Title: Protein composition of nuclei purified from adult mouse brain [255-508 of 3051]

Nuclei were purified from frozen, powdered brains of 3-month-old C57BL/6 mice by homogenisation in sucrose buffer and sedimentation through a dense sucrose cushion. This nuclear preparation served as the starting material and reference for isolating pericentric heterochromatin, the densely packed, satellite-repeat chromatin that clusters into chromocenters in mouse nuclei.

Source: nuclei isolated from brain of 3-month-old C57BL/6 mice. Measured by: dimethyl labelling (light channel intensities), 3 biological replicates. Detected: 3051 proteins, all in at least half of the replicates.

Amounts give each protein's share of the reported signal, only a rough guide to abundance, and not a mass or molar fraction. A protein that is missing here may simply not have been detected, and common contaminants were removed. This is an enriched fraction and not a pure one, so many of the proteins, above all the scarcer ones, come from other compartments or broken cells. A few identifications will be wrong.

Rank,Gene name,Name,Abundance (%),Found in
255,Pabpn1,Polyadenylate-binding protein 2,0.068,3/3
256,Bcan,Brevican core protein,0.068,3/3
257,Rpl26,Large ribosomal subunit protein uL24,0.068,3/3
258,Rtcb,RNA-splicing ligase RtcB homolog,0.068,3/3
259,Rpl32,Large ribosomal subunit protein eL32,0.067,3/3
260,Gnb1,Guanine nucleotide-binding protein G(I)/G(S)/G(T) subunit beta-1,0.067,3/3
261,Rpl23,Large ribosomal subunit protein uL14,0.067,3/3
262,Rps12,Small ribosomal subunit protein eS12,0.066,3/3
263,Ddb1,DNA damage-binding protein 1,0.066,3/3
264,Tcerg1,Transcription elongation regulator 1,0.066,3/3
265,Vcp,Transitional endoplasmic reticulum ATPase,0.066,3/3
266,Ganab,Neutral alpha-glucosidase AB,0.065,3/3
267,Snrpf,Small nuclear ribonucleoprotein F,0.064,3/3
268,Sumo1,Small ubiquitin-related modifier 1,0.064,3/3
269,Camk4,Calcium/calmodulin-dependent protein kinase type IV,0.063,3/3
270,Rpl27,Large ribosomal subunit protein eL27,0.063,3/3
271,Ruvbl2,RuvB-like 2,0.063,3/3
272,Ruvbl1,RuvB-like 1,0.063,3/3
273,Snca,Alpha-synuclein,0.063,3/3
274,Rbm10,RNA-binding protein 10,0.062,3/3
275,Atp5pd,"ATP synthase peripheral stalk subunit d, mitochondrial",0.061,3/3
276,Eef1b,Elongation factor 1-beta,0.061,3/3
277,Dync1h1,Cytoplasmic dynein 1 heavy chain 1,0.061,3/3
278,Stxbp1,Syntaxin-binding protein 1,0.061,3/3
279,Dlat,"Dihydrolipoyllysine-residue acetyltransferase component of pyruvate dehydrogenase complex, mitochondrial",0.06,3/3
280,Rps10,Small ribosomal subunit protein eS10,0.06,3/3
281,Sltm,SAFB-like transcription modulator,0.06,3/3
282,Tubb3,Tubulin beta-3 chain,0.06,3/3
283,Sf3b4,Splicing factor 3B subunit 4,0.06,3/3
284,Atrx,Transcriptional regulator ATRX,0.06,3/3
285,Ppp3ca,Protein phosphatase 3 catalytic subunit alpha,0.06,3/3
286,Ssrp1,FACT complex subunit SSRP1,0.06,3/3
287,Rps6,Small ribosomal subunit protein eS6,0.06,3/3
288,Dus2,tRNA-dihydrouridine(20) synthase [NAD(P)+]-like,0.059,3/3
289,Rbm8a,RNA-binding protein 8A,0.059,3/3
290,Cenpv,Centromere protein V,0.059,3/3
291,Snrpe,Small nuclear ribonucleoprotein E,0.059,3/3
292,Plrg1,Pleiotropic regulator 1,0.059,3/3
293,Rps17,Small ribosomal subunit protein eS17,0.059,3/3
294,Supt5h,Transcription elongation factor SPT5,0.059,3/3
295,Xpo1,Exportin-1,0.058,3/3
296,Rpl11,Large ribosomal subunit protein uL5,0.057,3/3
297,Csnk2a1,Casein kinase II subunit alpha,0.057,3/3
298,Ppia,Peptidyl-prolyl cis-trans isomerase A,0.057,3/3
299,Pdhb,"Pyruvate dehydrogenase E1 component subunit beta, mitochondrial",0.057,3/3
300,Ogt,UDP-N-acetylglucosamine--peptide N-acetylglucosaminyltransferase 110 kDa subunit,0.057,3/3
301,Rbm4,RNA-binding protein 4,0.057,3/3
302,Macroh2a2,Core histone macro-H2A.2,0.056,3/3
303,Cirbp,Cold-inducible RNA-binding protein,0.056,3/3
304,Hdgfl3,Hepatoma-derived growth factor-related protein 3,0.056,3/3
305,Pkm,Pyruvate kinase PKM,0.056,3/3
306,Caprin1,Caprin-1,0.056,3/3
307,Rpl31,Large ribosomal subunit protein eL31,0.056,3/3
308,Cpsf2,Cleavage and polyadenylation specificity factor subunit 2,0.056,3/3
309,Smarce1,SWI/SNF-related matrix-associated actin-dependent regulator of chromatin subfamily E member 1,0.056,3/3
310,Lsm2,U6 snRNA-associated Sm-like protein LSm2,0.055,3/3
311,Ctnnbl1,Beta-catenin-like protein 1,0.055,3/3
312,Rplp1,Large ribosomal subunit protein P1,0.055,3/3
313,Kpna3,Importin subunit alpha-4,0.055,3/3
314,Dynll1,"Dynein light chain 1, cytoplasmic",0.055,3/3
315,Rps25,Small ribosomal subunit protein eS25,0.055,3/3
316,Snw1,SNW domain-containing protein 1,0.055,3/3
317,Nup160,Nuclear pore complex protein Nup160,0.055,3/3
318,Ina,Alpha-internexin,0.054,3/3
319,Rpl35,Large ribosomal subunit protein uL29,0.054,3/3
320,Bub3,Mitotic checkpoint protein BUB3,0.054,3/3
321,Lsm6,U6 snRNA-associated Sm-like protein LSm6,0.054,3/3
322,Nup205,Nucleoporin 205,0.054,3/3
323,Ywhah,14-3-3 protein eta,0.053,3/3
324,Polr2b,DNA-directed RNA polymerase II subunit RPB2,0.053,3/3
325,Hk1,Hexokinase-1,0.053,3/3
326,Aldoa,Fructose-bisphosphate aldolase A,0.053,3/3
327,Canx,Calnexin,0.053,3/3
328,H1-2,Histone H1.2,0.053,3/3
329,Skic8,Superkiller complex protein 8,0.052,3/3
330,Rps15,Small ribosomal subunit protein uS19,0.052,3/3
331,Rpl21,Large ribosomal subunit protein eL21,0.052,3/3
332,Hnrnpll,Heterogeneous nuclear ribonucleoprotein L-like,0.051,3/3
333,Fbl,rRNA 2'-O-methyltransferase fibrillarin,0.051,3/3
334,Mta1,Metastasis associated 1,0.051,3/3
335,Sptbn1,"Spectrin beta chain, non-erythrocytic 1",0.051,3/3
336,Wbp11,WW domain-binding protein 11,0.05,3/3
337,Nup54,Nuclear pore complex protein Nup54,0.05,3/3
338,Copa,Coatomer subunit alpha,0.05,3/3
339,Sod2,"Superoxide dismutase [Mn], mitochondrial",0.05,3/3
340,H2bu2/H2bc26,H2B.U histone 2,0.05,3/3
341,Chd4,Chromodomain-helicase-DNA-binding protein 4,0.05,3/3
342,Napb,Beta-soluble NSF attachment protein,0.049,3/3
343,Sart1,U4/U6.U5 tri-snRNP-associated protein 1,0.049,3/3
344,Pa2g4,Proliferation-associated protein 2G4,0.048,3/3
345,IntS13,Integrator complex subunit 13,0.048,3/3
346,Alyref,THO complex subunit 4,0.048,3/3
347,Copb2,Coatomer subunit beta',0.048,3/3
348,Tbl1xr1,F-box-like/WD repeat-containing protein TBL1XR1,0.048,3/3
349,Eif3a,Eukaryotic translation initiation factor 3 subunit A,0.048,3/3
350,Uqcrc1,"Cytochrome b-c1 complex subunit 1, mitochondrial",0.048,3/3
351,Lsm8,U6 snRNA-associated Sm-like protein LSm8,0.047,3/3
352,Oxct1,"Succinyl-CoA:3-ketoacid coenzyme A transferase 1, mitochondrial",0.047,3/3
353,Atp1a1,Sodium/potassium-transporting ATPase subunit alpha-1,0.047,3/3
354,Arglu1,Arginine and glutamate-rich protein 1,0.047,3/3
355,Acat1,"Acetyl-CoA acetyltransferase, mitochondrial",0.047,3/3
356,Mybbp1a,Myb-binding protein 1A,0.046,3/3
357,Rpl35a,Large ribosomal subunit protein eL33,0.045,3/3
358,Prdx5,"Peroxiredoxin-5, mitochondrial",0.045,3/3
359,Rps13,Small ribosomal subunit protein uS15,0.045,3/3
360,Dpy30,Protein dpy-30 homolog,0.045,3/3
361,Eif3b,Eukaryotic translation initiation factor 3 subunit B,0.045,3/3
362,Rbfox3,RNA binding protein fox-1 homolog 3,0.045,3/3
363,Rbmx,"RNA-binding motif protein, X chromosome",0.045,3/3
364,Dld,"Dihydrolipoyl dehydrogenase, mitochondrial",0.045,3/3
365,Arcn1,Coatomer subunit delta,0.044,3/3
366,Fam169a,Soluble lamin-associated protein of 75 kDa,0.044,3/3
367,Rpl27a,Large ribosomal subunit protein uL15,0.044,3/3
368,Anp32a,Acidic leucine-rich nuclear phosphoprotein 32 family member A,0.044,3/3
369,Cnp,"2',3'-cyclic-nucleotide 3'-phosphodiesterase",0.044,3/3
370,Rps14,Small ribosomal subunit protein uS11,0.044,3/3
371,Nup214,Nuclear pore complex protein Nup214,0.044,3/3
372,Vdac1,Non-selective voltage-gated ion channel VDAC1,0.044,3/3
373,Tp53bp1,TP53-binding protein 1,0.044,3/3
374,Snrpc,U1 small nuclear ribonucleoprotein C,0.044,3/3
375,Prpf6,Pre-mRNA-processing factor 6,0.044,3/3
376,P4hb,Protein disulfide-isomerase,0.044,3/3
377,Cpsf1,Cleavage and polyadenylation specificity factor subunit 1,0.044,3/3
378,Hspa9,"Stress-70 protein, mitochondrial",0.044,3/3
379,Sucla2,"Succinate--CoA ligase [ADP-forming] subunit beta, mitochondrial",0.043,3/3
380,Rps23,Small ribosomal subunit protein uS12,0.043,3/3
381,Supt16h,FACT complex subunit SPT16,0.043,3/3
382,Rpl37a,Large ribosomal subunit protein eL43,0.043,3/3
383,Snd1,Staphylococcal nuclease domain-containing protein 1,0.043,3/3
384,Mecp2,Methyl-CpG-binding protein 2,0.043,3/3
385,Nolc1,Nucleolar and coiled-body phosphoprotein 1,0.043,3/3
386,Rbbp7,Histone-binding protein RBBP7,0.043,3/3
387,Uqcrc2,"Cytochrome b-c1 complex subunit 2, mitochondrial",0.043,3/3
388,Atp5f1c,"ATP synthase F(1) complex subunit gamma, mitochondrial",0.043,3/3
389,Ppp1cb,Serine/threonine-protein phosphatase PP1-beta catalytic subunit,0.043,3/3
390,Acta2/Actg2,"Actin, aortic smooth muscle",0.042,3/3
391,Msi2,RNA-binding protein Musashi homolog 2,0.042,3/3
392,Rpl10a,Large ribosomal subunit protein uL1,0.042,3/3
393,Cpsf6,Cleavage and polyadenylation specificity factor subunit 6,0.042,3/3
394,Mfap1b/Mfap1a,Microfibrillar-associated protein 1B,0.042,3/3
395,Cdk11b,Cyclin-dependent kinase 11B,0.042,3/3
396,Rpl9,Large ribosomal subunit protein uL6,0.042,3/3
397,Eif4a1,Eukaryotic initiation factor 4A-I,0.042,3/3
398,Znf638,Zinc finger protein 638,0.042,3/3
399,Srrm1,Serine/arginine repetitive matrix protein 1,0.041,3/3
400,Cpsf3,Cleavage and polyadenylation specificity factor subunit 3,0.041,3/3
401,Paf1,RNA polymerase II-associated factor 1 homolog,0.041,3/3
402,Pdha1,"Pyruvate dehydrogenase E1 component subunit alpha, somatic form, mitochondrial",0.041,3/3
403,Adar,Double-stranded RNA-specific adenosine deaminase,0.041,3/3
404,Pgk1,Phosphoglycerate kinase 1,0.041,3/3
405,Atp2a2,Sarcoplasmic/endoplasmic reticulum calcium ATPase 2,0.041,3/3
406,Rprd1b,Regulation of nuclear pre-mRNA domain-containing protein 1B,0.041,3/3
407,Copb1,Coatomer subunit beta,0.04,3/3
408,Ncbp1,Nuclear cap-binding protein subunit 1,0.04,3/3
409,Znf207,BUB3-interacting and GLEBS motif-containing protein ZNF207,0.04,3/3
410,Ywhab,14-3-3 protein beta/alpha,0.04,3/3
411,Hyou1,Hypoxia up-regulated protein 1,0.04,3/3
412,Sympk,Symplekin,0.04,3/3
413,Ppp2r1a,Serine/threonine-protein phosphatase 2A 65 kDa regulatory subunit A alpha isoform,0.04,3/3
414,Atp6v1a,V-type proton ATPase catalytic subunit A,0.04,3/3
415,Hspe1,"10 kDa heat shock protein, mitochondrial",0.04,3/3
416,Chtop,Chromatin target of PRMT1 protein,0.04,3/3
417,Ddx1,ATP-dependent RNA helicase DDX1,0.04,3/3
418,Upf1,Regulator of nonsense transcripts 1,0.039,3/3
419,Dnaja2,DnaJ homolog subfamily A member 2,0.039,3/3
420,Mri1,Methylthioribose-1-phosphate isomerase,0.039,2/3
421,Ik,Protein Red,0.039,3/3
422,Nup62,Nuclear pore glycoprotein p62,0.039,3/3
423,Rpl12,Large ribosomal subunit protein uL11,0.039,3/3
424,Cstf3,Cleavage stimulation factor subunit 3,0.039,3/3
425,Prpf38a,Pre-mRNA-splicing factor 38A,0.039,3/3
426,Ppih,Peptidyl-prolyl cis-trans isomerase H,0.038,3/3
427,Rae1,mRNA export factor,0.038,3/3
428,Eno2,Gamma-enolase,0.038,3/3
429,Sarnp,SAP domain-containing ribonucleoprotein,0.038,3/3
430,Serbp1,SERPINE1 mRNA-binding protein 1,0.038,3/3
431,Mta2,Metastasis-associated protein MTA2,0.038,3/3
432,Nup107,Nuclear pore complex protein Nup107,0.038,3/3
433,Smarcd1,SWI/SNF-related matrix-associated actin-dependent regulator of chromatin subfamily D member 1,0.037,3/3
434,Gm5478,Predicted pseudogene 5478,0.037,3/3
435,Srsf11,Serine and arginine-rich splicing factor 11,0.037,3/3
436,Sf3b6,Splicing factor 3B subunit 6,0.037,3/3
437,Rpl17,Large ribosomal subunit protein uL22,0.037,3/3
438,Rpl24,Large ribosomal subunit protein eL24,0.037,3/3
439,Cmas,N-acylneuraminate cytidylyltransferase,0.037,3/3
440,Rpl14,Large ribosomal subunit protein eL14,0.037,3/3
441,Gnao1,Guanine nucleotide-binding protein G(o) subunit alpha,0.037,3/3
442,Supt6h,Transcription elongation factor SPT6,0.037,3/3
443,Akap8l,A-kinase anchor protein 8-like,0.036,3/3
444,Hsp90aa1,Heat shock protein HSP 90-alpha,0.036,3/3
445,Fh,"Fumarate hydratase, mitochondrial",0.036,3/3
446,Zc3h14,Zinc finger CCCH domain-containing protein 14,0.035,3/3
447,Mlf2,Myeloid leukemia factor 2,0.035,3/3
448,Ap2a2,AP-2 complex subunit alpha-2,0.035,3/3
449,Tial1,Nucleolysin TIAR,0.035,3/3
450,Ogdh,2-oxoglutarate dehydrogenase complex component E1,0.035,3/3
451,Zc3h18,Zinc finger CCCH domain-containing protein 18,0.035,3/3
452,Glul,Glutamine synthetase,0.035,3/3
453,Rad21,Double-strand-break repair protein rad21 homolog,0.034,3/3
454,Pcbp3,Poly(rC)-binding protein 3,0.034,3/3
455,Stip1,Stress-induced-phosphoprotein 1,0.034,3/3
456,Gls,"Glutaminase kidney isoform, mitochondrial",0.034,3/3
457,Rps28,Small ribosomal subunit protein eS28,0.034,3/3
458,Phf5a,PHD finger-like domain-containing protein 5A,0.034,3/3
459,Idh3b,Isocitrate dehydrogenase,0.034,3/3
460,Ldhb,L-lactate dehydrogenase B chain,0.034,3/3
461,Rprd1a,Regulation of nuclear pre-mRNA domain-containing protein 1A,0.034,3/3
462,Khdrbs2,"KH domain-containing, RNA-binding, signal transduction-associated protein 2",0.034,3/3
463,Cpsf7,Cleavage and polyadenylation specificity factor subunit 7,0.033,3/3
464,Adarb1,Double-stranded RNA-specific editase 1,0.033,3/3
465,Kpna6,Importin subunit alpha-7,0.033,3/3
466,Eif3f,Eukaryotic translation initiation factor 3 subunit F,0.033,3/3
467,Hspa4l,Heat shock 70 kDa protein 4L,0.033,3/3
468,Leo1,RNA polymerase-associated protein LEO1,0.033,3/3
469,Cstf1,Cleavage stimulation factor subunit 1,0.032,3/3
470,H2ac20/Hist2h2aa1,Histone H2A type 2-C,0.032,3/3
471,Eny2,Transcription and mRNA export factor ENY2,0.032,3/3
472,Cox5b,"Cytochrome c oxidase subunit 5B, mitochondrial",0.032,3/3
473,Rpl34,Large ribosomal subunit protein eL34,0.032,3/3
474,Mdh1,"Malate dehydrogenase, cytoplasmic",0.032,3/3
475,RTRAF,"RNA transcription, translation and transport factor protein",0.032,3/3
476,Prpf31,U4/U6 small nuclear ribonucleoprotein Prp31,0.032,3/3
477,Atp5f1d,"ATP synthase F(1) complex subunit delta, mitochondrial",0.032,3/3
478,Cse1l,Exportin-2,0.032,3/3
479,Gfap,Glial fibrillary acidic protein,0.032,3/3
480,Ctr9,RNA polymerase-associated protein CTR9 homolog,0.032,3/3
481,Wdr18,WD repeat-containing protein 18,0.032,3/3
482,Rps20,Small ribosomal subunit protein uS10,0.032,3/3
483,Nomo1,BOS complex subunit NOMO1,0.031,3/3
484,Tmpo,"Lamina-associated polypeptide 2, isoforms alpha/zeta",0.031,3/3
485,Ppp3r1,Calcineurin subunit B type 1,0.031,3/3
486,Atp5pb,"ATP synthase peripheral stalk subunit b, mitochondrial",0.031,3/3
487,Usp39,Ubiquitin carboxyl-terminal hydrolase 39,0.031,3/3
488,Atp5po,"ATP synthase peripheral stalk subunit OSCP, mitochondrial",0.03,3/3
489,Nab2,NGFI-A-binding protein 2,0.03,3/3
490,Polr2c,DNA-directed RNA polymerase II subunit RPB3,0.03,3/3
491,Aldh5a1,"Succinate-semialdehyde dehydrogenase, mitochondrial",0.03,3/3
492,Wrnip1,ATPase WRNIP1,0.03,3/3
493,Ppil1,Peptidyl-prolyl cis-trans isomerase-like 1,0.03,3/3
494,Ctbp1,C-terminal-binding protein 1,0.03,3/3
495,Tpi1,Triosephosphate isomerase,0.03,3/3
496,Atp1b1,Sodium/potassium-transporting ATPase subunit beta-1,0.03,3/3
497,Eif3c,Eukaryotic translation initiation factor 3 subunit C,0.03,3/3
498,Map1b,Microtubule-associated protein 1B,0.029,3/3
499,Gtf2i,General transcription factor II-I,0.029,3/3
500,Fubp3,Far upstream element (FUSE) binding protein 3,0.029,3/3
501,Pcyox1,Prenylcysteine oxidase 1,0.029,3/3
502,Polr2e,"DNA-directed RNA polymerases I, II, and III subunit RPABC1",0.029,3/3
503,Rps15a,Small ribosomal subunit protein uS8,0.029,3/3
504,Dnm1,Dynamin-1,0.029,3/3
505,Rps26,Small ribosomal subunit protein eS26,0.029,3/3
506,Rps5,Small ribosomal subunit protein uS7,0.029,3/3
507,Glyr1,Cytokine-like nuclear factor N-PAC,0.029,3/3
508,Sf3b5,Splicing factor 3B subunit 5,0.029,3/3